# DNAJC19 DnaJ (Hsp40) homolog, subfamily C, member 19 in Sus scrofa

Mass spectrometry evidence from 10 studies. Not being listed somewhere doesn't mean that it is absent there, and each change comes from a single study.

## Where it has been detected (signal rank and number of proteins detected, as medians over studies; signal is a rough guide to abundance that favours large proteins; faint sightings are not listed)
• left ventricle | no. 1200 of 5000 (1 study)
• right ventricle | no. 1400 of 5000 (1 study)
• right atrium | no. 1500 of 5200 (1 study)
• left atrium | no. 1600 of 5200 (1 study)
• anterior pituitary cells | no. 1800 of 6400 (1 study)
• heart left ventricle | no. 1400 of 3500 (1 study)
• granulosa cells | no. 1900 of 4300 (1 study)
• liver | no. 2400 of 5600 (1 study)
• pancreatic ductal organoids | no. 3000 of 8300 (1 study)
• longissimus dorsi muscle | no. 2600 of 5100 (1 study)
• cecum | no. 2500 of 3500 (1 study)
• caudate nucleus | no. 3000 of 5100 (1 study)
• pancreas | no. 3900 of 6000 (1 study)